# prmt1 (type I protein arginine methyltransferase), Xenopus tropicalis

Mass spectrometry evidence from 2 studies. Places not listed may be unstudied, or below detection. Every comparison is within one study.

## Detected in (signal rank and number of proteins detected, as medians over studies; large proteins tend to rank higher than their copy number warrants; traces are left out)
• embryo: #130 of 1900 (1 study)
• toe tip: #1100 of 2300 (1 study)
• toe tip with claw: #1100 of 2100 (1 study)
• back skin: #1300 of 2100 (1 study)